**GLYMA_02G302500 (Histidine kinase/HSP90-like ATPase domain-containing protein) in Glycine max [I1JJL6]**

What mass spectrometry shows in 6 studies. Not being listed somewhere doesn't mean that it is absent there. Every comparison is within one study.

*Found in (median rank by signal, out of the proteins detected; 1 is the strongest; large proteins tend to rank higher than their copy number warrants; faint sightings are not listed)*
• radicle	#270 of 3100 (1 study)
• miso (microbial community with Glycine max)	#170 of 1200 (1 study)
• root	#660 of 5500 (1 study)
• leaf	#690 of 4500 (2 studies, 150 to 1200)
• tofu	#540 of 1300 (1 study)
• leaf (Glycine max with Tetranychus urticae)	#540 of 840 (1 study)